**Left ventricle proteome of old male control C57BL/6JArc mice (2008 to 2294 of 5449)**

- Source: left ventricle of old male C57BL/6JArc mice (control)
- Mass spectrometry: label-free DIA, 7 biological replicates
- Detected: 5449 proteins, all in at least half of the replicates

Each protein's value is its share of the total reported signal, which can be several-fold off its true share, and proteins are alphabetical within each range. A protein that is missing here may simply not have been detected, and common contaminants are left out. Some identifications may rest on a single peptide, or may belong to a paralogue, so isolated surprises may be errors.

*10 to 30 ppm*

| gene name | protein name |
| --- | --- |
| Aar2 | Protein AAR2 homolog |
| Abcb4 | Phosphatidylcholine translocator ABCB4 |
| Abcd1 | ATP-binding cassette sub-family D member 1 |
| Acy1 | Aminoacylase-1 |
| Add1 | Alpha-adducin |
| Add3 | Gamma-adducin |
| Afg3l1 | Mitochondrial inner membrane m-AAA protease component AFG3L1 |
| Ago2 | Protein argonaute-2 |
| Alkbh3 | Alpha-ketoglutarate-dependent dioxygenase alkB homolog 3 |
| Alpl | Alkaline phosphatase, tissue-nonspecific isozyme |
| Ankle2 | Ankyrin repeat and LEM domain-containing protein 2 |
| Apex1 | DNA repair nuclease/redox regulator APEX1 |
| Appl1 | DCC-interacting protein 13-alpha |
| Aprt | Adenine phosphoribosyltransferase |
| Arf4 | ADP-ribosylation factor 4 |
| Arl1 | ADP-ribosylation factor-like protein 1 |
| Arpin | Arpin |
| Asb2 | Ankyrin repeat and SOCS box protein 2 |
| Atp6v1d | V-type proton ATPase subunit D |
| Aurkaip1 | Small ribosomal subunit protein mS38 |
| Baz2a | Bromodomain adjacent to zinc finger domain protein 2A |
| Bles03 | UPF0696 protein C11orf68 homolog |
| Bltp2 | Bridge-like lipid transfer protein family member 2 |
| Bnip3 | BCL2/adenovirus E1B 19 kDa protein-interacting protein 3 |
| Bola2 | BolA-like protein 2 |
| Bub3 | Mitotic checkpoint protein BUB3 |
| C4b | Complement C4-B |
| Cab39l | Calcium-binding protein 39-like |
| Capn1 | Calpain-1 catalytic subunit |
| Card19 | Caspase recruitment domain-containing protein 19 |
| Carnmt1 | Carnosine N-methyltransferase |
| Ccdc127 | Coiled-coil domain-containing protein 127 |
| Ccdc51 | Mitochondrial potassium channel |
| Ccs | Copper chaperone for superoxide dismutase |
| Cd151 | CD151 antigen |
| Cd38 | ADP-ribosyl cyclase/cyclic ADP-ribose hydrolase 1 |
| Cd93 | Complement component C1q receptor |
| Cep131 | Centrosomal protein of 131 kDa |
| Ces2e | Pyrethroid hydrolase Ces2e |
| Chmp5 | Charged multivesicular body protein 5 |
| Ckap4 | Cytoskeleton-associated protein 4 |
| Clasp1 | CLIP-associating protein 1 |
| Clcc1 | Chloride channel CLIC-like protein 1 |
| Clptm1 | Putative lipid scramblase CLPTM1 |
| Cma1 | Chymase |
| Coa3 | Cytochrome c oxidase assembly factor 3 homolog, mitochondrial |
| Col3a1 | Collagen alpha-1(III) chain |
| Col4a4 | Collagen alpha-4(IV) chain |
| Copg1 | Coatomer subunit gamma-1 |
| Copg2 | Coatomer subunit gamma-2 |
| Coro1a | Coronin-1A |
| Coro1c | Coronin-1C |
| Cotl1 | Coactosin-like protein |
| Cpne3 | Copine-3 |
| Crkl | Crk-like protein |
| Csde1 | Cold shock domain-containing protein E1 |
| Csnk1a1 | Casein kinase I isoform alpha |
| Cspg4 | Chondroitin sulfate proteoglycan 4 |
| Cul2 | Cullin-2 |
| Czib | CXXC motif containing zinc binding protein |
| Dars2 | Aspartate--tRNA ligase, mitochondrial |
| Dbnl | Drebrin-like protein |
| Dctn4 | Dynactin subunit 4 |
| Dcun1d2 | DCN1-like protein 2 |
| Dek | Protein DEK |
| Dhrs7 | Dehydrogenase/reductase SDR family member 7 |
| Dhx15 | ATP-dependent RNA helicase DHX15 |
| Dlg1 | Disks large homolog 1 |
| Dnajb6 | DnaJ homolog subfamily B member 6 |
| Dnlz | DNL-type zinc finger protein |
| Dpp3 | Dipeptidyl peptidase 3 |
| Dtd1 | D-aminoacyl-tRNA deacylase 1 |
| Dtymk | Thymidylate kinase |
| Ehbp1l1 | EH domain-binding protein 1-like protein 1 |
| Ehhadh | Peroxisomal bifunctional enzyme |
| Eif1ax | Eukaryotic translation initiation factor 1A, X-chromosomal |
| Eif3m | Eukaryotic translation initiation factor 3 subunit M |
| Eif5 | Eukaryotic translation initiation factor 5 |
| Eif6 | Eukaryotic translation initiation factor 6 |
| Emb | Embigin |
| Emc2 | ER membrane protein complex subunit 2 |
| Emc6 | ER membrane protein complex subunit 6 |
| Emd | Emerin |
| Emilin1 | EMILIN-1 |
| Enoph1 | Enolase-phosphatase E1 |
| Epdr1 | Mammalian ependymin-related protein 1 |
| Epm2a | Laforin |
| Eps15l1 | Epidermal growth factor receptor substrate 15-like 1 |
| Eri3 | ERI1 exoribonuclease 3 |
| Esam | Endothelial cell-selective adhesion molecule |
| Esyt1 | Extended synaptotagmin-1 |
| Fadd | FAS-associated death domain protein |
| Faf1 | FAS-associated factor 1 |
| Fam98a | Protein FAM98A |
| Farsa | Phenylalanine--tRNA ligase alpha subunit |
| Fbl | rRNA 2'-O-methyltransferase fibrillarin |
| Fkbp8 | Peptidyl-prolyl cis-trans isomerase FKBP8 |
| Fmnl3 | Formin-like protein 3 |
| Fscn1 | Fascin |
| Fsd2 | Fibronectin type III and SPRY domain-containing protein 2 |
| Galk2 | N-acetylgalactosamine kinase |
| Galt | Galactose-1-phosphate uridylyltransferase |
| Gatb | Glutamyl-tRNA(Gln) amidotransferase subunit B, mitochondrial |
| Gclm | Glutamate--cysteine ligase regulatory subunit |
| Glg1 | Golgi apparatus protein 1 |
| Gmfb | Glia maturation factor beta |
| Gng12 | Guanine nucleotide-binding protein G(I)/G(S)/G(O) subunit gamma-12 |
| Gng5 | Guanine nucleotide-binding protein G(I)/G(S)/G(O) subunit gamma-5 |
| Gnpda1 | Glucosamine-6-phosphate deaminase 1 |
| Gorasp2 | Golgi reassembly-stacking protein 2 |
| Gstt1 | Glutathione S-transferase theta-1 |
| Hars2 | Histidine--tRNA ligase, mitochondrial |
| Hat1 | Histone acetyltransferase type B catalytic subunit |
| Hdac2 | Histone deacetylase 2 |
| Herc4 | Probable E3 ubiquitin-protein ligase HERC4 |
| Hmgb3 | High mobility group protein B3 |
| Hsd11b1 | 11-beta-hydroxysteroid dehydrogenase 1 |
| Hsd17b12 | Very-long-chain 3-oxoacyl-CoA reductase |
| Hspb3 | Heat shock protein beta-3 |
| Huwe1 | E3 ubiquitin-protein ligase HUWE1 |
| Hyou1 | Hypoxia up-regulated protein 1 |
| Iah1 | Isoamyl acetate-hydrolyzing esterase 1 homolog |
| Ica1 | Islet cell autoantigen 1 |
| Igkv5-48 | Immunoglobulin kappa variable 5-48 |
| Ilf3 | Interleukin enhancer-binding factor 3 |
| Impa2 | Inositol monophosphatase 2 |
| Inpp5a | Inositol polyphosphate-5-phosphatase A |
| Iqgap1 | Ras GTPase-activating-like protein IQGAP1 |
| Isg15 | Ubiquitin-like protein ISG15 |
| Isyna1 | Inositol-3-phosphate synthase 1 |
| Itm2b | Integral membrane protein 2B |
| Itpr1 | Inositol 1,4,5-trisphosphate-gated calcium channel ITPR1 |
| Itpr3 | Inositol 1,4,5-trisphosphate-gated calcium channel ITPR3 |
| Kcnj11 | ATP-sensitive inward rectifier potassium channel 11 |
| Klhl40 | Kelch-like protein 40 |
| Kpna3 | Importin subunit alpha-4 |
| Kpna6 | Importin subunit alpha-7 |
| Krt19 | Keratin, type I cytoskeletal 19 |
| Lamtor5 | Ragulator complex protein LAMTOR5 |
| Lancl2 | LanC-like protein 2 |
| Large1 | Xylosyl- and glucuronyltransferase LARGE1 |
| Lrrc39 | Leucine-rich repeat-containing protein 39 |
| Lrrfip2 | Leucine-rich repeat flightless-interacting protein 2 |
| Lsm4 | U6 snRNA-associated Sm-like protein LSm4 |
| Lyn | Tyrosine-protein kinase Lyn |
| Lypla2 | Acyl-protein thioesterase 2 |
| Maip1 | m-AAA protease-interacting protein 1, mitochondrial |
| Map2k6 | Dual specificity mitogen-activated protein kinase kinase 6 |
| Mapkapk2 | MAP kinase-activated protein kinase 2 |
| Marcks | Myristoylated alanine-rich C-kinase substrate |
| Mesd | LRP chaperone MESD |
| Mfap5 | Microfibrillar-associated protein 5 |
| Mink1 | Misshapen-like kinase 1 |
| Mob4 | MOB-like protein phocein |
| Mrc1 | Macrophage mannose receptor 1 |
| Mrpl1 | Large ribosomal subunit protein uL1m |
| Mrpl10 | Large ribosomal subunit protein uL10m |
| Mrpl3 | Large ribosomal subunit protein uL3m |
| Mrpl40 | Large ribosomal subunit protein mL40 |
| Mrps15 | Small ribosomal subunit protein uS15m |
| Mrps16 | Small ribosomal subunit protein bS16m |
| Mrps25 | Small ribosomal subunit protein mS25 |
| Mtm1 | Myotubularin |
| Mtrf1l | Peptide chain release factor 1-like, mitochondrial |
| Myg1 | MYG1 exonuclease |
| Naalad2 | N-acetylated-alpha-linked acidic dipeptidase 2 |
| Naprt | Nicotinate phosphoribosyltransferase |
| Ncln | BOS complex subunit NCLN |
| Ndrg1 | Protein NDRG1 |
| Ndufaf5 | Arginine-hydroxylase NDUFAF5, mitochondrial |
| Nes | Nestin |
| Nln | Neurolysin, mitochondrial |
| Nomo1 | BOS complex subunit NOMO1 |
| Npepl1 | Probable aminopeptidase NPEPL1 |
| Nt5c | 5'(3')-deoxyribonucleotidase, cytosolic type |
| Nt5c3b | 7-methylguanosine phosphate-specific 5'-nucleotidase |
| Ogt | UDP-N-acetylglucosamine--peptide N-acetylglucosaminyltransferase 110 kDa subunit |
| Oma1 | Metalloendopeptidase OMA1, mitochondrial |
| Ostf1 | Osteoclast-stimulating factor 1 |
| Pafah1b2 | Platelet-activating factor acetylhydrolase IB subunit alpha2 |
| Pak2 | Serine/threonine-protein kinase PAK 2 |
| Pals2 | Protein PALS2 |
| Pcyox1 | Prenylcysteine oxidase 1 |
| Pdcd10 | Programmed cell death protein 10 |
| Pdf | Peptide deformylase, mitochondrial |
| Pdia4 | Protein disulfide-isomerase A4 |
| Pdxk | Pyridoxal kinase |
| Pepd | Xaa-Pro dipeptidase |
| Pex19 | Peroxisomal biogenesis factor 19 |
| Pfdn1 | Prefoldin subunit 1 |
| Pfkp | ATP-dependent 6-phosphofructokinase, platelet type |
| Pgam5 | Serine/threonine-protein phosphatase PGAM5, mitochondrial |
| Phka1 | Phosphorylase b kinase regulatory subunit alpha, skeletal muscle isoform |
| Phkb | Phosphorylase b kinase regulatory subunit beta |
| Phldb1 | Pleckstrin homology-like domain family B member 1 |
| Pi4ka | Phosphatidylinositol 4-kinase alpha |
| Pik3r1 | Phosphatidylinositol 3-kinase regulatory subunit alpha |
| Plin5 | Perilipin-5 |
| Pon1 | Serum paraoxonase/arylesterase 1 |
| Ppcs | Phosphopantothenate--cysteine ligase |
| Ppip5k2 | Inositol hexakisphosphate and diphosphoinositol-pentakisphosphate kinase 2 |
| Ppl | Periplakin |
| Ppme1 | Protein phosphatase methylesterase 1 |
| Ppox | Protoporphyrinogen oxidase |
| Ppp1r14c | Protein phosphatase 1 regulatory subunit 14C |
| Ppp6r3 | Serine/threonine-protein phosphatase 6 regulatory subunit 3 |
| Prkab2 | 5'-AMP-activated protein kinase subunit beta-2 |
| Prkcsh | Glucosidase 2 subunit beta |
| Prodh | Proline dehydrogenase 1, mitochondrial |
| Psme3 | Proteasome activator complex subunit 3 |
| Pter | N-acetyltaurine hydrolase |
| Rad23a | UV excision repair protein RAD23 homolog A |
| Raly | RNA-binding protein Raly |
| Rars2 | Probable arginine--tRNA ligase, mitochondrial |
| Rasip1 | Ras-interacting protein 1 |
| Rhog | Rho-related GTP-binding protein RhoG |
| Rnf114 | E3 ubiquitin-protein ligase RNF114 |
| Rraga | Ras-related GTP-binding protein A |
| Rrbp1 | Ribosome-binding protein 1 |
| RtcA | RNA 3'-terminal phosphate cyclase |
| Sec11a | Signal peptidase complex catalytic subunit SEC11A |
| Sec61a1 | Protein transport protein Sec61 subunit alpha isoform 1 |
| Septin8 | Septin-8 |
| Septin9 | Septin-9 |
| Set | Protein SET |
| Sh3glb2 | Endophilin-B2 |
| Slc25a34 | Solute carrier family 25 member 34 |
| Slc29a1 | Equilibrative nucleoside transporter 1 |
| Slc8a2 | Sodium/calcium exchanger 2 |
| Slk | STE20-like serine/threonine-protein kinase |
| Smpd2 | Sphingomyelin phosphodiesterase 2 |
| Smurf1 | E3 ubiquitin-protein ligase SMURF1 |
| Snrnp70 | U1 small nuclear ribonucleoprotein 70 kDa |
| Snrpd3 | Small nuclear ribonucleoprotein Sm D3 |
| Snu13 | NHP2-like protein 1 |
| Spcs2 | Signal peptidase complex subunit 2 |
| Srsf4 | Serine/arginine-rich splicing factor 4 |
| Ssb | Lupus La protein homolog |
| Ssr1 | Translocon-associated protein subunit alpha |
| Ssr4 | Translocon-associated protein subunit delta |
| Stat5b | Signal transducer and activator of transcription 5B |
| Stt3a | Dolichyl-diphosphooligosaccharide--protein glycosyltransferase subunit STT3A |
| Stx4 | Syntaxin-4 |
| Svs4 | Seminal vesicle secretory protein 4 |
| Tbcel | Tubulin-specific chaperone cofactor E-like protein |
| Telo2 | Telomere length regulation protein TEL2 homolog |
| Tgfbi | Transforming growth factor-beta-induced protein ig-h3 |
| Thbd | Thrombomodulin |
| Them6 | Protein THEM6 |
| Thop1 | Thimet oligopeptidase |
| Thy1 | Thy-1 membrane glycoprotein |
| Tjp1 | Tight junction protein 1 |
| Tmed2 | Transmembrane emp24 domain-containing protein 2 |
| Tmed5 | Transmembrane emp24 domain-containing protein 5 |
| Tmed9 | Transmembrane emp24 domain-containing protein 9 |
| Tmem161a | Transmembrane protein 161A |
| Tmem30a | Cell cycle control protein 50A |
| Tmem33 | Transmembrane protein 33 |
| Tmod3 | Tropomodulin-3 |
| Tmprss13 | Transmembrane protease serine 13 |
| Tnni3k | Serine/threonine-protein kinase TNNI3K |
| Tollip | Toll-interacting protein |
| Tra2a | Transformer-2 protein homolog alpha |
| Trabd | TraB domain-containing protein |
| Trappc3 | Trafficking protein particle complex subunit 3 |
| Tspo | Translocator protein |
| Twf1 | Twinfilin-1 |
| Ube2d1 | Ubiquitin-conjugating enzyme E2 D1 |
| Ube2r2 | Ubiquitin-conjugating enzyme E2 R2 |
| Ubqln2 | Ubiquilin-2 |
| Ubqln4 | Ubiquilin-4 |
| Uso1 | General vesicular transport factor p115 |
| Vasp | Vasodilator-stimulated phosphoprotein |
| Vps26b | Vacuolar protein sorting-associated protein 26B |
| Vps28 | Vacuolar protein sorting-associated protein 28 homolog |
| Vps36 | Vacuolar protein-sorting-associated protein 36 |
| Vps4a | Vacuolar protein sorting-associated protein 4A |
| Vta1 | Vacuolar protein sorting-associated protein VTA1 homolog |
| Vwa1 | von Willebrand factor A domain-containing protein 1 |
| Wbp2 | WW domain-binding protein 2 |
| Wnk1 | Serine/threonine-protein kinase WNK1 |
| Xpo1 | Exportin-1 |
| Ybx3 | Y-box-binding protein 3 |
| Yif1b | Protein YIF1B |
| Ykt6 | Synaptobrevin homolog YKT6 |
| Yme1l1 | ATP-dependent zinc metalloprotease YME1L1 |
| Zmpste24 | CAAX prenyl protease 1 homolog |